Protein content of the hippocampus in adult male control mice (Mus musculus) [1-327 of 3605]

Whole hippocampi were taken from adult male mice carrying unrecombined floxed Igf-I alleles. These animals serve as controls for a conditional knockout that removes insulin-like growth factor I synthesis in the nervous system. IGF-I is a growth factor that supports neuron generation, positioning and synaptic plasticity.

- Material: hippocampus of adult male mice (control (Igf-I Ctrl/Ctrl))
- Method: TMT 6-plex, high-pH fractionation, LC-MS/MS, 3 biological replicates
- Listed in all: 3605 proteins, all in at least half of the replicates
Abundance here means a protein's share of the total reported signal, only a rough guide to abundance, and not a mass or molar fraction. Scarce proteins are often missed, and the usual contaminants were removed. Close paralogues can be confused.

1. Actg1, Actin, cytoplasmic 2	3.2%
2. Aldoa, Fructose-bisphosphate aldolase A	1.5%
3. Tuba1a/Tuba3a, Tubulin alpha-1A chain	1.4%
4. Sptan1, Spectrin alpha chain, non-erythrocytic 1	1.3%
5. Camk2a, Calcium/calmodulin-dependent protein kinase type II subunit alpha	0.94%
6. Ckb, Creatine kinase B-type	0.94%
7. Hspa8, Heat shock cognate 71 kDa protein	0.94%
8. Ywhaz, 14-3-3 protein zeta/delta	0.89%
9. Cltc, Clathrin heavy chain 1	0.85%
10. Eno1, Alpha-enolase	0.83%
11. Atp5f1a, ATP synthase F(1) complex subunit alpha, mitochondrial	0.82%
12. Pkm, Pyruvate kinase PKM	0.79%
13. Gapdh, Glyceraldehyde-3-phosphate dehydrogenase	0.78%
14. Sptbn1, Spectrin beta chain, non-erythrocytic 1	0.77%
15. Tubb2a, Tubulin beta-2A chain	0.7%
16. Atp5f1b, ATP synthase F(1) complex catalytic subunit beta, mitochondrial	0.7%
17. Dpysl2, Dihydropyrimidinase-related protein 2	0.68%
18. Calm3/Calm2/Calm1, Calmodulin-3	0.66%
19. Dnm1, Dynamin-1	0.65%
20. Hk1, Hexokinase-1	0.62%
21. Got2, Aspartate aminotransferase, mitochondrial	0.57%
22. Nsf, Vesicle-fusing ATPase	0.52%
23. Atp1a3, Sodium/potassium-transporting ATPase subunit alpha-3	0.51%
24. Mdh2, Malate dehydrogenase, mitochondrial	0.5%
25. Stxbp1, Syntaxin-binding protein 1	0.47%
26. Ina, Alpha-internexin	0.44%
27. Map1a, Microtubule-associated protein 1A	0.44%
28. Syn1, Synapsin-1	0.43%
29. Cnp, 2',3'-cyclic-nucleotide 3'-phosphodiesterase	0.42%
30. Map2, Microtubule-associated protein 2	0.42%
31. Ppia, Peptidyl-prolyl cis-trans isomerase A	0.42%
32. Atp1a2, Sodium/potassium-transporting ATPase subunit alpha-2	0.4%
33. Hsp90ab1, Heat shock protein HSP 90-beta	0.4%
34. Mdh1, Malate dehydrogenase, cytoplasmic	0.39%
35. Aco2, Aconitate hydratase, mitochondrial	0.39%
36. Gpi, Glucose-6-phosphate isomerase	0.39%
37. Mbp, Myelin basic protein	0.39%
38. Dync1h1, Cytoplasmic dynein 1 heavy chain 1	0.38%
39. Hist1h2bp/H2bc12/H2bc3/…, Histone H2B type 1-P	0.37%
40. Snca, Alpha-synuclein	0.37%
41. Slc25a4, ADP/ATP translocase 1	0.37%
42. Hsp90aa1, Heat shock protein HSP 90-alpha	0.35%
43. Vdac1, Non-selective voltage-gated ion channel VDAC1	0.35%
44. Uba1, Ubiquitin-like modifier-activating enzyme 1	0.35%
45. Gfap, Glial fibrillary acidic protein	0.35%
46. Ap2b1, AP-2 complex subunit beta	0.35%
47. Basp1, Brain acid soluble protein 1	0.34%
48. Tpi1, Triosephosphate isomerase	0.34%
49. Tubb4b, Tubulin beta-4B chain	0.34%
50. Nefm, Neurofilament medium polypeptide	0.33%
51. Atp6v1a, V-type proton ATPase catalytic subunit A	0.33%
52. Gnao1, Guanine nucleotide-binding protein G(o) subunit alpha	0.32%
53. Cfl1, Cofilin-1	0.31%
54. Syt1, Synaptotagmin-1	0.31%
55. Nefl, Neurofilament light polypeptide	0.3%
56. Pgk1, Phosphoglycerate kinase 1	0.3%
57. Eef1a1, Elongation factor 1-alpha 1	0.3%
58. Cycs, Cytochrome c, somatic	0.29%
59. Plp1, Myelin proteolipid protein	0.26%
60. Ank2, Ankyrin 2, brain	0.26%
61. Pacsin1, Protein kinase C and casein kinase substrate in neurons protein 1	0.26%
62. Plec, Plectin	0.25%
63. Gap43, Neuromodulin	0.25%
64. Tpm3, Tropomyosin 3, gamma	0.25%
65. Sptbn2, Spectrin beta chain	0.24%
66. Calr, Calreticulin	0.24%
67. Got1, Aspartate aminotransferase, cytoplasmic	0.24%
68. Atp2b1, Plasma membrane calcium-transporting ATPase 1	0.24%
69. Immt, MICOS complex subunit Mic60	0.23%
70. Septin7, Septin-7	0.23%
71. Syn2, Synapsin-2	0.23%
72. Glud1, Glutamate dehydrogenase 1, mitochondrial	0.23%
73. Uchl1, Ubiquitin carboxyl-terminal hydrolase isozyme L1	0.23%
74. Atp1b1, Sodium/potassium-transporting ATPase subunit beta-1	0.23%
75. Map1b, Microtubule-associated protein 1B	0.22%
76. Ppp3ca, Protein phosphatase 3 catalytic subunit alpha	0.22%
77. Uqcrc2, Cytochrome b-c1 complex subunit 2, mitochondrial	0.21%
78. Ckmt1, Creatine kinase U-type, mitochondrial	0.21%
79. Ap2a2, AP-2 complex subunit alpha-2	0.21%
80. Ogdhl, 2-oxoglutarate dehydrogenase-like, mitochondrial	0.21%
81. Tubb3, Tubulin beta-3 chain	0.21%
82. Atp6v1b2, V-type proton ATPase subunit B, brain isoform	0.21%
83. Crmp1, Dihydropyrimidinase-related protein 1	0.21%
84. Ldhb, L-lactate dehydrogenase B chain	0.21%
85. Vdac2, Non-selective voltage-gated ion channel VDAC2	0.21%
86. Slc1a2, Excitatory amino acid transporter 2	0.2%
87. Hspd1, 60 kDa heat shock protein, mitochondrial	0.2%
88. Clta, Clathrin light chain A	0.2%
89. Ncdn, Neurochondrin	0.2%
90. Hspe1, 10 kDa heat shock protein, mitochondrial	0.2%
91. Septin5, Septin	0.2%
92. Glul, Glutamine synthetase	0.2%
93. Myh10, Myosin-10	0.2%
94. Sh3gl2, Endophilin-A1	0.2%
95. Prdx5, Peroxiredoxin-5, mitochondrial	0.2%
96. Cs, Citrate synthase, mitochondrial	0.19%
97. Slc25a3, Solute carrier family 25 member 3	0.19%
98. Hspa9, Stress-70 protein, mitochondrial	0.19%
99. Synj1, Synaptojanin-1	0.19%
100. Pygb, Glycogen phosphorylase, brain form	0.18%
101. Tnr, Tenascin-R	0.18%
102. Hspa4, Heat shock 70 kDa protein 4	0.18%
103. Acat1, Acetyl-CoA acetyltransferase, mitochondrial	0.18%
104. Pfkm, ATP-dependent 6-phosphofructokinase, muscle type	0.18%
105. Dnm1l, Dynamin-1-like protein	0.18%
106. Stx1b, Syntaxin-1B	0.18%
107. Crym, Ketimine reductase mu-crystallin	0.18%
108. Pdha1, Pyruvate dehydrogenase E1 component subunit alpha, somatic form, mitochondrial	0.18%
109. Atp5po, ATP synthase peripheral stalk subunit OSCP, mitochondrial	0.17%
110. Map6, Microtubule-associated protein 6	0.17%
111. Pdia3, Protein disulfide-isomerase A3	0.17%
112. Atp5if1, ATPase inhibitor, mitochondrial	0.16%
113. Ncam1, Neural cell adhesion molecule 1	0.16%
114. Slc25a12, Electrogenic aspartate/glutamate antiporter SLC25A12, mitochondrial	0.16%
115. Dlat, Dihydrolipoyllysine-residue acetyltransferase component of pyruvate dehydrogenase complex, mitochondrial	0.16%
116. Atp5pd, ATP synthase peripheral stalk subunit d, mitochondrial	0.16%
117. Gda, Guanine deaminase	0.16%
118. Sdha, Succinate dehydrogenase [ubiquinone] flavoprotein subunit, mitochondrial	0.16%
119. Gdi1, Rab GDP dissociation inhibitor alpha	0.16%
120. Amph, Amphiphysin	0.16%
121. Atp6v0a1, V-type proton ATPase 116 kDa subunit a 1	0.16%
122. Nme2, Nucleoside diphosphate kinase B	0.15%
123. Prdx6, Peroxiredoxin-6	0.15%
124. Tkt, Transketolase	0.15%
125. Fh, Fumarate hydratase, mitochondrial	0.15%
126. Hpca, Neuron-specific calcium-binding protein hippocalcin	0.15%
127. Dmxl2, DmX-like protein 2	0.15%
128. Atp6v1c1, V-type proton ATPase subunit C 1	0.15%
129. Cox5a, Cytochrome c oxidase subunit 5A, mitochondrial	0.15%
130. H2ax, Histone H2AX	0.15%
131. Atp6v0d1, V-type proton ATPase subunit d 1	0.15%
132. Ldha, L-lactate dehydrogenase A chain	0.15%
133. Cadps, Calcium-dependent secretion activator 1	0.15%
134. Dld, Dihydrolipoyl dehydrogenase, mitochondrial	0.14%
135. Ahcyl1, S-adenosylhomocysteine hydrolase-like protein 1	0.14%
136. Sucla2, Succinate--CoA ligase [ADP-forming] subunit beta, mitochondrial	0.14%
137. Prdx2, Peroxiredoxin-2	0.14%
138. Prkcg, Protein kinase C gamma type	0.14%
139. Park7, Parkinson disease protein 7 homolog	0.14%
140. Ndufs1, NADH-ubiquinone oxidoreductase 75 kDa subunit, mitochondrial	0.14%
141. Cand1, Cullin-associated NEDD8-dissociated protein 1	0.14%
142. H3-3a/H3-5, Histone H3.3	0.14%
143. Hnrnpa2b1, Heterogeneous nuclear ribonucleoproteins A2/B1	0.13%
144. Bsn, Protein bassoon	0.13%
145. Ywhae, 14-3-3 protein epsilon	0.13%
146. Actn1, Alpha-actinin-1	0.13%
147. Slc25a5, ADP/ATP translocase 2	0.13%
148. Hapln1, Hyaluronan and proteoglycan link protein 1	0.13%
149. Gstm1, Glutathione S-transferase Mu 1	0.13%
150. Vcp, Transitional endoplasmic reticulum ATPase	0.13%
151. Ndrg2, Protein NDRG2	0.13%
152. Tufm, Elongation factor Tu, mitochondrial	0.13%
153. Npepps, Puromycin-sensitive aminopeptidase	0.13%
154. Atp6v1e1, V-type proton ATPase subunit E 1	0.13%
155. Coro1a, Coronin-1A	0.13%
156. Camkv, CaM kinase-like vesicle-associated protein	0.13%
157. Idh3a, Isocitrate dehydrogenase [NAD] subunit alpha, mitochondrial	0.13%
158. Hspa4l, Heat shock 70 kDa protein 4L	0.13%
159. Mapt, Microtubule-associated protein tau	0.13%
160. Hspa12a, Heat shock 70 kDa protein 12A	0.13%
161. Epb41l3, Band 4.1-like protein 3	0.13%
162. Eno2, Gamma-enolase	0.13%
163. Map2k1, Dual specificity mitogen-activated protein kinase kinase 1	0.13%
164. Fscn1, Fascin	0.13%
165. Pebp1, Phosphatidylethanolamine-binding protein 1	0.12%
166. Tppp, Tubulin polymerization-promoting protein	0.12%
167. Gnb1, Guanine nucleotide-binding protein G(I)/G(S)/G(T) subunit beta-1	0.12%
168. Gpd2, Glycerol-3-phosphate dehydrogenase, mitochondrial	0.12%
169. Gpm6a, Neuronal membrane glycoprotein M6-a	0.12%
170. Eef2, Elongation factor 2	0.12%
171. Napb, Beta-soluble NSF attachment protein	0.12%
172. Cntn1, Contactin-1	0.12%
173. Canx, Calnexin	0.12%
174. Ppp2r1a, Serine/threonine-protein phosphatase 2A 65 kDa regulatory subunit A alpha isoform	0.12%
175. Uqcrc1, Cytochrome b-c1 complex subunit 1, mitochondrial	0.11%
176. Hspa5, Endoplasmic reticulum chaperone BiP	0.11%
177. Sod1, Superoxide dismutase [Cu-Zn]	0.11%
178. Gatd3, Glutamine amidotransferase-like class 1 domain-containing protein 3, mitochondrial	0.11%
179. Arpc1a, Actin-related protein 2/3 complex subunit 1A	0.11%
180. Nrgn, Neurogranin	0.11%
181. Sod2, Superoxide dismutase [Mn], mitochondrial	0.11%
182. Idh3g, Isocitrate dehydrogenase [NAD] subunit gamma 1, mitochondrial	0.11%
183. Vdac3, Non-selective voltage-gated ion channel VDAC3	0.11%
184. Sfn, 14-3-3 protein sigma	0.11%
185. Ywhag, 14-3-3 protein gamma	0.11%
186. Uqcrfs1, Cytochrome b-c1 complex subunit Rieske, mitochondrial	0.11%
187. Nefh, Neurofilament heavy polypeptide	0.11%
188. Nptn, Neuroplastin	0.11%
189. Aldoc, Fructose-bisphosphate aldolase C	0.11%
190. Gdi2, Rab GDP dissociation inhibitor beta	0.11%
191. Wdr1, WD repeat-containing protein 1	0.11%
192. Stip1, Stress-induced-phosphoprotein 1	0.11%
193. Psd3, Pleckstrin and Sec7 domain containing 3	0.11%
194. Add1, Alpha-adducin	0.11%
195. Myo5a, Unconventional myosin-Va	0.11%
196. Ncan, Neurocan core protein	0.11%
197. Atp1a1, Sodium/potassium-transporting ATPase subunit alpha-1	0.11%
198. Cap1, Adenylyl cyclase-associated protein 1	0.1%
199. Opa1, Dynamin-like GTPase OPA1, mitochondrial	0.1%
200. Arpc2, Actin-related protein 2/3 complex subunit 2	0.1%
201. Cox6b1, Cytochrome c oxidase subunit 6B1	0.1%
202. Hnrnpk, Heterogeneous nuclear ribonucleoprotein K	0.1%
203. Baiap2, BAR/IMD domain-containing adapter protein 2	0.1%
204. Cpne6, Copine-6	0.1%
205. Camk2b, Calcium/calmodulin-dependent protein kinase type II subunit beta	0.1%
206. Ca2, Carbonic anhydrase 2	0.1%
207. Septin6, Septin-6	0.1%
208. Snap25, Synaptosomal-associated protein 25	0.1%
209. Tubb4a, Tubulin beta-4A chain	0.1%
210. Pfkp, ATP-dependent 6-phosphofructokinase, platelet type	0.1%
211. Aldh5a1, Succinate-semialdehyde dehydrogenase, mitochondrial	0.099%
212. Wdr7, WD repeat-containing protein 7	0.099%
213. Rab1a, small monomeric GTPase	0.099%
214. Atp5f1c, ATP synthase F(1) complex subunit gamma, mitochondrial	0.099%
215. Stmn1, Stathmin	0.098%
216. Tuba4a, Tubulin alpha-4A chain	0.097%
217. Ap2a1, AP-2 complex subunit alpha-1	0.097%
218. Hsp90b1, Endoplasmin	0.096%
219. Ap2m1, AP-2 complex subunit mu	0.096%
220. Prdx1, Peroxiredoxin-1	0.095%
221. Dynll2, Dynein light chain 2, cytoplasmic	0.095%
222. Dbi, Acyl-CoA-binding protein	0.095%
223. Hnrnpd, Heterogeneous nuclear ribonucleoprotein D0	0.094%
224. Hnrnpu, Heterogeneous nuclear ribonucleoprotein U	0.094%
225. Anxa6, Annexin A6	0.094%
226. Pafah1b1, Platelet-activating factor acetylhydrolase IB subunit beta	0.093%
227. Prkcb, Protein kinase C beta type	0.093%
228. Sncb, Beta-synuclein	0.092%
229. Slc12a5, Solute carrier family 12 member 5	0.092%
230. Rps27a/Uba52/Ubb/…, Ubiquitin-ribosomal protein eS31 fusion protein	0.091%
231. Coro1c, Coronin-1C	0.091%
232. Septin3, Neuronal-specific septin-3	0.09%
233. Mapk1, Mitogen-activated protein kinase 1	0.089%
234. Ncl, Nucleolin	0.089%
235. Sv2a, Synaptic vesicle glycoprotein 2A	0.086%
236. Gria2, Glutamate receptor	0.086%
237. Dlg4, Disks large homolog 4	0.086%
238. Hsph1, Heat shock protein 105 kDa	0.086%
239. Mif, Macrophage migration inhibitory factor	0.085%
240. Vsnl1, Visinin-like protein 1	0.085%
241. Dbn1, Drebrin	0.085%
242. Tagln3, Transgelin-3	0.084%
243. Oxr1, Oxidation resistance protein 1	0.084%
244. Nipsnap2, Protein NipSnap homolog 2	0.084%
245. Fasn, Fatty acid synthase	0.084%
246. Ppp3r1, Calcineurin subunit B type 1	0.084%
247. Phyhip, Phytanoyl-CoA hydroxylase-interacting protein	0.082%
248. Cyfip2, Cytoplasmic FMR1-interacting protein 2	0.082%
249. Gstp1, Glutathione S-transferase P 1	0.082%
250. Rtn1, Reticulon-1	0.082%
251. Palm, Paralemmin-1	0.081%
252. Vim, Vimentin	0.081%
253. Bcan, Brevican core protein	0.08%
254. Srcin1, SRC kinase signaling inhibitor 1	0.08%
255. Syp, Synaptophysin	0.08%
256. Acly, ATP-citrate synthase	0.08%
257. Mink1, Misshapen-like kinase 1	0.079%
258. Ak1, Adenylate kinase isoenzyme 1	0.079%
259. Marcks, Myristoylated alanine-rich C-kinase substrate	0.078%
260. Syngap1, Ras/Rap GTPase-activating protein SynGAP	0.078%
261. Cox4i1, Cytochrome c oxidase subunit 4 isoform 1, mitochondrial	0.078%
262. Atp2a2, Sarcoplasmic/endoplasmic reticulum calcium ATPase 2	0.077%
263. Acot7, Cytosolic acyl coenzyme A thioester hydrolase	0.076%
264. Pgam1, Phosphoglycerate mutase 1	0.076%
265. Taldo1, Transaldolase	0.076%
266. Matr3, Matrin-3	0.076%
267. H4c1, Histone H4	0.075%
268. Prkar2b, cAMP-dependent protein kinase type II-beta regulatory subunit	0.075%
269. Ptprz1, Receptor-type tyrosine-protein phosphatase zeta	0.075%
270. H2ac20/Hist2h2aa1, Histone H2A type 2-C	0.075%
271. Uqcrb, Cytochrome b-c1 complex subunit 7	0.074%
272. Cox6c, Cytochrome c oxidase subunit 6C	0.074%
273. Nfasc, Neurofascin	0.074%
274. Eef1g, Elongation factor 1-gamma	0.074%
275. Pura, Transcriptional activator protein Pur-alpha	0.073%
276. Plcb1, 1-phosphatidylinositol 4,5-bisphosphate phosphodiesterase beta-1	0.071%
277. Gnb2, Guanine nucleotide-binding protein G(I)/G(S)/G(T) subunit beta-2	0.071%
278. Actr3, Actin-related protein 3	0.071%
279. Cct8, T-complex protein 1 subunit theta	0.071%
280. Vps35, Vacuolar protein sorting-associated protein 35	0.071%
281. Gls, Glutaminase kidney isoform, mitochondrial	0.07%
282. Slc3a2, Amino acid transporter heavy chain SLC3A2	0.07%
283. Slc25a11, Mitochondrial 2-oxoglutarate/malate carrier protein	0.07%
284. St13, Hsc70-interacting protein	0.07%
285. Ctbp1, C-terminal-binding protein 1	0.07%
286. Asrgl1, Isoaspartyl peptidase/L-asparaginase	0.07%
287. Ndufa4, Cytochrome c oxidase subunit NDUFA4	0.069%
288. Napg, Gamma-soluble NSF attachment protein	0.069%
289. Cct2, T-complex protein 1 subunit beta	0.069%
290. Bin1, Myc box-dependent-interacting protein 1	0.069%
291. Idh3b, Isocitrate dehydrogenase	0.069%
292. Mapre3, Microtubule-associated protein RP/EB family member 3	0.068%
293. Phb2, Prohibitin-2	0.068%
294. Slc25a22, Mitochondrial glutamate carrier 1	0.068%
295. Atp2b2, Plasma membrane calcium-transporting ATPase 2	0.067%
296. Arf3/Arf2, ADP-ribosylation factor 3	0.067%
297. Vamp2, Vesicle-associated membrane protein 2	0.067%
298. Atp5mg, ATP synthase F(0) complex subunit g, mitochondrial	0.067%
299. Phb1, Prohibitin 1	0.066%
300. Ola1, Obg-like ATPase 1	0.066%
301. Rap1gds1, Rap1 GTPase-GDP dissociation stimulator 1	0.066%
302. Eef1a2, Elongation factor 1-alpha 2	0.066%
303. Pfkl, ATP-dependent 6-phosphofructokinase, liver type	0.065%
304. Dpysl5, Dihydropyrimidinase-related protein 5	0.065%
305. Lmna, Prelamin-A/C	0.065%
306. Mog, Myelin-oligodendrocyte glycoprotein	0.065%
307. Cldn11, Claudin-11	0.065%
308. Tpm1, Tropomyosin 1, alpha	0.064%
309. Rab3a, Ras-related protein Rab-3A	0.064%
310. Sh3bgrl3, SH3 domain-binding glutamic acid-rich-like protein 3	0.064%
311. H1-3, Histone H1.3	0.063%
312. Rasal1, RasGAP-activating-like protein 1	0.063%
313. Etfa, Electron transfer flavoprotein subunit alpha, mitochondrial	0.063%
314. Cttn, Src substrate cortactin	0.063%
315. Ppid, Peptidyl-prolyl cis-trans isomerase D	0.063%
316. Ehd1, EH domain-containing protein 1	0.063%
317. Esd, S-formylglutathione hydrolase	0.062%
318. Ndufa9, NADH dehydrogenase [ubiquinone] 1 alpha subcomplex subunit 9, mitochondrial	0.062%
319. Cbr1, Carbonyl reductase [NADPH] 1	0.062%
320. Tcp1, T-complex protein 1 subunit alpha	0.062%
321. Rac1, Ras-related C3 botulinum toxin substrate 1	0.062%
322. Abat, 4-aminobutyrate aminotransferase, mitochondrial	0.062%
323. Pitpna, Phosphatidylinositol transfer protein alpha isoform	0.061%
324. Pdhb, Pyruvate dehydrogenase E1 component subunit beta, mitochondrial	0.061%
325. Atp5pb, ATP synthase peripheral stalk subunit b, mitochondrial	0.061%
326. Ogdh, 2-oxoglutarate dehydrogenase complex component E1	0.061%
327. Lta4h, Leukotriene A-4 hydrolase	0.061%

The most abundant proteins are typical of brain tissue: cytoskeletal actin, tubulin and spectrin, glycolytic enzymes, and presynaptic and postsynaptic proteins such as CaMKII alpha, dynamin-1, synapsin-1 and syntaxin-binding protein 1. Myelin proteins (Mbp, Cnp) and the astrocyte marker Gfap are also prominent. Hemoglobin chains and albumin rank high, which reflects blood retained in the dissected tissue.